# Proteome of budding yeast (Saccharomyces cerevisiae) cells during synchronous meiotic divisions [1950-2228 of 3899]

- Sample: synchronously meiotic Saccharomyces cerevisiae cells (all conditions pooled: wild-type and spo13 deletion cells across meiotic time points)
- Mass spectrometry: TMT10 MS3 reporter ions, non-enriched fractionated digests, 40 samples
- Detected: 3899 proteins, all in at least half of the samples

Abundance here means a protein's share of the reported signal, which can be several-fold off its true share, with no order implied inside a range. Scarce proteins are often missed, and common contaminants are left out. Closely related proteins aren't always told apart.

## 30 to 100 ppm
Assembly chaperone of RPL4 (ACL4); ATPase expression protein 1, mitochondrial (AEP1); ATPase family gene 2 protein (AFG2); Altered inheritance of mitochondria protein 19, mitochondrial (AIM19); Palmitoyltransferase AKR1 (AKR1); Chitobiosyldiphosphodolichol beta-mannosyltransferase (ALG1); Dol-P-Man:Man(7)GlcNAc(2)-PP-Dol alpha-1,6-mannosyltransferase (ALG12); Dolichyl-phosphate beta-glucosyltransferase (ALG5); Diadenosine 5',5'''-P1,P4-tetraphosphate phosphorylase 2 (APA2); Anaphase-promoting complex subunit 4 (APC4).
AP-1 complex subunit beta-1 (APL2); AP-3 complex subunit delta (APL5); Apurinic-apyrimidinic endonuclease 1 (APN1); D-arabinose 1-dehydrogenase (ARA2); Protein AST2 (AST2); Autophagy-related protein 18 (ATG18); Autophagy-related protein 3 (ATG3); Autophagy-related protein 9 (ATG9); Protein BFR2 (BFR2); Nuclear fusion protein BIK1 (BIK1).
Ribosome biogenesis protein BMS1 (BMS1); 3-hydroxyanthranilate 3,4-dioxygenase (BNA1); Biotin--protein ligase (BPL1); Inhibitory regulator protein BUD2/CLA2 (BUD2); Negative cofactor 2 complex subunit alpha (BUR6); Pantothenate kinase CAB1 (CAB1); Dephospho-CoA kinase CAB5 (CAB5); Regulatory protein CAT8 (CAT8); Cell division control protein 24 (CDC24); Cell division control protein 7 (CDC7).
DNA ligase 1 (CDC9); CDP-diacylglycerol--serine O-phosphatidyltransferase (CHO1); Chitin synthase 3 (CHS3); Spindle pole body-associated protein CIK1 (CIK1); Casein kinase II subunit beta (CKB1); mRNA cleavage and polyadenylation factor CLP1 (CLP1); Ubiquinone biosynthesis monooxygenase COQ6, mitochondrial (COQ6); Protein COS9 (COS9); 2',3'-cyclic-nucleotide 3'-phosphodiesterase (CPD1); Secreted protein CSS2 (CSS2).
Histone deacetylase complex subunit CTI6 (CTI6); Ataxin-10 homolog (CTR86); Broad-range acid phosphatase DET1 (DET1); Mitochondrial dicarboxylate transporter (DIC1); DNA replication ATP-dependent helicase/nuclease DNA2 (DNA2); Protein DOS2 (DOS2); Diacylglycerol pyrophosphate phosphatase 1 (DPP1); D-aminoacyl-tRNA deacylase (DTD1); Dynein light chain 1, cytoplasmic (DYN2); Chromatin modification-related protein EAF6 (EAF6).
Fatty acid elongase 3 (ELO3); Elongator complex protein 4 (ELP4); ER membrane protein complex subunit 2 (EMC2); ER membrane protein complex subunit 5 (EMC5); Transmembrane 9 superfamily member 1 (EMP70); Essential nuclear protein 1 (ENP1); ER-retained PMA1-suppressing protein 1 (EPS1); C-4 methylsterol oxidase ERG25 (ERG25); Delta(7)-sterol 5(6)-desaturase ERG3 (ERG3); EST/SMG-like protein 2 (ESL2).
Glucan 1,3-beta-glucosidase 2 (EXG2); Factor arrest protein 11 (FAR11); Protein FMP25, mitochondrial (FMP25); Small ribosomal subunit protein mS41 (FYV4); Bifunctional protein GAL10 (GAL10); Serine/arginine (SR)-type shuttling mRNA binding protein GBP2 (GBP2); tRNA (adenine(58)-N(1))-methyltransferase non-catalytic subunit TRM6 (GCD10); ARF guanine-nucleotide exchange factor 2 (GEA2); Golgi to ER traffic protein 1 (GET1); Prefoldin subunit 4 (GIM3).
Prefoldin subunit 2 (GIM4); GLC7-interacting protein 4 (GIP4); Putative multicopper oxidase GMC1 (GMC1); GTP-binding protein GTR2 (GTR2); Protein HGH1 (HGH1); HAT1-interacting factor 1 (HIF1); 1-(5-phosphoribosyl)-5-[(5-phosphoribosylamino)methylideneamino] imidazole-4-carboxamide isomerase (HIS6); Protein HOS4 (HOS4); D-amino-acid N-acetyltransferase HPA3 (HPA3); SVP1-like protein 2 (HSV2).
Ubiquitin-like modifier HUB1 (HUB1); Ino eighty subunit 3 (IES3); Chromatin-remodeling complex subunit IES6 (IES6); Large ribosomal subunit protein bL19m (IMG1); Inclusion body clearance protein IML2 (IML2); ISWI one complex protein 2 (IOC2); Meiosis-specific protein ISC10 (ISC10); Vacuolar protein sorting-associated protein IST1 (IST1); Importin beta-like protein KAP120 (KAP120); Kinesin-like protein KAR3 (KAR3).
Kinesin-like protein KIP3 (KIP3); Glycolipid 2-alpha-mannosyltransferase (KRE2); Protein KRI1 (KRI1); Protein KTI12 (KTI12); Clathrin adapter accessory protein LAA2 (LAA2); Cullin-associated NEDD8-dissociated protein 1 homolog (LAG2); Proline-rich protein LAS17 (LAS17); RNA polymerase-associated protein LEO1 (LEO1); Monopolin complex subunit LRS4 (LRS4); Repressor of RNA polymerase III transcription MAF1 (MAF1).
Inner membrane mitoribosome receptor MBA1, mitochondrial (MBA1); Methylthioribulose-1-phosphate dehydratase (MDE1); Mediator of RNA polymerase II transcription subunit 11 (MED11); Protein MEH1 (MEH1); Folylpolyglutamate synthase (MET7); Mitochondrial intermembrane space cysteine motif-containing protein MIX23 (MIX23); Probable alpha-1,6-mannosyltransferase MNN11 (MNN11); Protein MON2 (MON2); Multiple RNA-binding domain-containing protein 1 (MRD1); Protein MRH1 (MRH1).
Large ribosomal subunit protein mL61 (MRP49); Large ribosomal subunit protein mL40 (MRPL28); Large ribosomal subunit protein bL32m (MRPL32); Large ribosomal subunit protein uL30m (MRPL33); Large ribosomal subunit protein mL43 (MRPL51); Large ribosomal subunit protein bL17m (MRPL8); GTPase-activating protein GYP3 (MSB3); Tryptophan--tRNA ligase, mitochondrial (MSW1); Tyrosine--tRNA ligase, mitochondrial (MSY1); Exosome complex component MTR3 (MTR3).
N-alpha-acetyltransferase NAT5 (NAT5); Endonuclease NBR9 (NBR9); Nucleoporin NDC1 (NDC1); Non-histone protein 10 (NHP10); 60S ribosome subunit biogenesis protein NIP7 (NIP7); Nitrogen network kinase 1 (NNK1); Nucleolar complex-associated protein 3 (NOC3); Nucleolar GTP-binding protein 1 (NOG1); Ribosome biogenesis protein NSA1 (NSA1); Kinetochore protein NUF2 (NUF2).
Nucleoporin NUP85 (NUP85); Mediator of RNA polymerase II transcription subunit 5 (NUT1); Acyl-CoA desaturase 1 (OLE1); Prefoldin subunit 3 (PAC10); Mitochondrial import inner membrane translocase subunit TIM14 (PAM18); Protein PBN1 (PBN1); MAP kinase kinase PBS2 (PBS2); E3 ubiquitin-protein ligase PEP5 (PEP5); Peroxisomal membrane protein PEX30 (PEX30); Phosphoglucomutase 1 (PGM1).
Probable prephenate dehydratase (PHA2); Constitutive acid phosphatase (PHO3); Inorganic phosphate transporter PHO86 (PHO86); Low-affinity phosphate transporter PHO91 (PHO91); Deoxyribodipyrimidine photo-lyase, mitochondrial (PHR1); Phosducin-like protein 2 (PLP2); Nucleoporin POM34 (POM34); Inorganic pyrophosphatase, mitochondrial (PPA2); DNA primase small subunit (PRI1); Pheromone-regulated membrane protein 4 (PRM4).
Glutamate 5-kinase (PRO1); Ribose-phosphate pyrophosphokinase 4 (PRS4); Phosphatidylserine decarboxylase proenzyme 1, mitochondrial (PSD1); PMA1 stabilization in the Golgi protein 1 (PSG1); Protein PTI1 (PTI1); Pumilio homology domain family member 4 (PUF4); Peroxisomal long-chain fatty acid import protein 1 (PXA2); Flap endonuclease 1 (RAD27); Cytoplasmic 60S subunit biogenesis factor REH1 (REH1); Replication factor A protein 3 (RFA3).
Replication factor C subunit 4 (RFC4); Replication factor C subunit 5 (RFC5); Regulator of the glycerol channel 1 (RGC1); Ribosome biogenesis protein RLP24 (RLP24); Ribosome biogenesis protein RLP7 (RLP7); ATP-dependent RNA helicase ROK1 (ROK1); Non-SCF-type F-box protein ROY1 (ROY1); DNA-directed RNA polymerase II subunit RPB7 (RPB7); DNA-directed RNA polymerases I, II, and III subunit RPABC4 (RPC10); DNA-directed RNA polymerase III subunit RPC3 (RPC82).
Ribosome biogenesis protein RPF2 (RPF2); Large ribosomal subunit protein eL29 (RPL29); Large ribosomal subunit protein eL37B (RPL37B); DNA-directed RNA polymerases I, II, and III subunit RPABC2 (RPO26); Exosome complex component RRP4 (RRP4); Exosome complex component RRP43 (RRP43); Exosome complex component RRP46 (RRP46); Ribosomal RNA-processing protein 9 (RRP9); Ribosome assembly protein 4 (RSA4); Chromatin structure-remodeling complex subunit RSC2 (RSC2).
Chromatin structure-remodeling complex subunit RSC4 (RSC4); Chromatin structure-remodeling complex protein RSC58 (RSC58); Pre-mRNA-splicing factor RSE1 (RSE1); Small ribosomal subunit protein uS10m (RSM10); Zinc finger protein RTS2 (RTS2); Regulator of Ty1 transposition protein 102 (RTT102); Pachytene arrest protein SAE3 (SAE3); Homocysteine S-methyltransferase 2 (SAM4); SIT4-associating protein SAP155 (SAP155); SIT4-associating protein SAP190 (SAP190).
Protein SCO2, mitochondrial (SCO2); Protein transport protein SEC1 (SEC1); Signal peptidase complex catalytic subunit SEC11 (SEC11); Protein transport protein SEC22 (SEC22); Exocyst complex component SEC3 (SEC3); Integral membrane protein SED5 (SED5); Putative transcription factor SEF1 (SEF1); Eisosome protein SEG1 (SEG1); Phosphoserine phosphatase (SER2); Chromatin structure-remodeling complex subunit SFH1 (SFH1).
Glucoamylase, intracellular sporulation-specific (SGA1); Cytochrome oxidase assembly protein SHY1 (SHY1); SIR4-interacting protein SIF2 (SIF2); Protein SLM4 (SLM4); Asparagine--tRNA ligase, mitochondrial (SLM5); Structural maintenance of chromosomes protein 4 (SMC4); Structural maintenance of chromosomes protein 6 (SMC6); Ribonucleotide reductase inhibitor protein SML1 (SML1); Pyridoxal 5'-phosphate synthase subunit SNO1 (SNO1); Protein SOF1 (SOF1).
Protein SPT2 (SPT2); Ribosome assembly protein SQT1 (SQT1); Mediator of RNA polymerase II transcription subunit 17 (SRB4); Signal recognition particle subunit SRP14 (SRP14); Signal recognition particle subunit SRP21 (SRP21); Phosphatidylinositol 4-kinase STT4 (STT4); V-type proton ATPase subunit a, Golgi isoform (STV1); Threonylcarbamoyl-AMP synthase (SUA5); Protein SUR7 (SUR7); Styryl dye vacuolar localization protein 3 (SVL3).
Auxilin-like clathrin uncoating factor SWA2 (SWA2); SMY2 homolog 2 (SYH1); Protein TBF1 (TBF1); Tricalbin-2 (TCB2); Transcription initiation factor IIE subunit beta (TFA2); Transcription factor tau 95 kDa subunit (TFC1); THO complex subunit 2 (THO2); Trans-aconitate 3-methyltransferase (TMT1); DNA topoisomerase 3 (TOP3); Trehalose synthase complex regulatory subunit TPS3 (TPS3).
SAGA complex/NuA4 acetyltransferase complex subunit TRA1 (TRA1); tRNA (guanine(26)-N(2))-dimethyltransferase, mitochondrial (TRM1); Multifunctional methyltransferase subunit TRM112 (TRM112); tRNA (guanine(37)-N(1))-methyltransferase (TRM5); tRNA (guanine-N(7)-)-methyltransferase (TRM8); 20S rRNA accumulation protein 4 (TSR4); Ubiquitin carboxyl-terminal hydrolase 14 (UBP14); Ubiquitin fusion degradation protein 4 (UFD4); U3 small nucleolar RNA-associated protein 20 (UTP20); U3 small nucleolar RNA-associated protein 22 (UTP22).
rRNA-processing protein UTP23 (UTP23); U3 small nucleolar RNA-associated protein 8 (UTP8); Vacuolar morphogenesis protein 7 (VAM7); V0 assembly protein 1 (VOA1); Verprolin (VRP1); Vacuolar protein sorting-associated protein VTA1 (VTA1); Protein WHI3 (WHI3); YAP1-binding protein 1 (YBP1); Uncharacterized protein YBR225W (YBR225W); Uncharacterized protein YBR255C-A (YBR255C-A).
Putative uncharacterized protein YBR285W (YBR285W); Casein kinase I homolog 1 (YCK1); Casein kinase I homolog 3 (YCK3); SERF-like protein YDL085C-A (YDL085C-A); Putative metabolite transport protein YDL199C (YDL199C); Uncharacterized protein YER079W (YER079W); Putative magnesium-dependent phosphatase YER134C (YER134C); Uncharacterized mitochondrial carrier YFR045W (YFR045W); Uncharacterized protein YGL041W-A, mitochondrial (YGL041W-A); Putative 2-hydroxyacid dehydrogenase YGL185C (YGL185C).
Ankyrin repeat-containing protein YGL242C (YGL242C); Uncharacterized GTP-binding protein YGR210C (YGR210C); Uncharacterized protein YGR237C (YGR237C); Monoglyceride lipase (YJU3); Mitochondrial hydrolase YKR070W (YKR070W); Obg-like ATPase homolog (YLF2); FAS1 domain-containing protein YLR001C (YLR001C); Acyl-protein thioesterase 1 (YLR118C); Uncharacterized protein YML108W (YML108W); Putative alanyl-tRNA editing protein alaX (YNL040W).
Uncharacterized protein YNL165W (YNL165W); Uncharacterized protein YOR020W-A (YOR020W-A); Serine/threonine-protein kinase YPK2/YKR2 (YPK2); WD repeat-containing protein YPL247C (YPL247C); Cargo-transport protein YPP1 (YPP1); UPF0495 protein YPR010C-A (YPR010C-A); GTP-binding protein YPT31/YPT8 (YPT31); Mitochondrial protein import protein ZIM17 (ZIM17); Protein ZPS1 (ZPS1).